Oryza sativa Os02g0761200, Armadillo/beta-catenin repeat protein-like [A3ABL3]

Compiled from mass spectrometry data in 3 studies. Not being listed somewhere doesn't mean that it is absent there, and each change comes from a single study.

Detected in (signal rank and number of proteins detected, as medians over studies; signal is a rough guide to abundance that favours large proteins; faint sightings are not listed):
• shoot (Oryza sativa with Rhizoctonia solani): #2100 of 4300 (1 study)
• shoot: #2200 of 4300 (1 study)
• leaf: #3100 of 7700 (2 studies, 3000 to 3100)
• seed: #3300 of 6000 (1 study)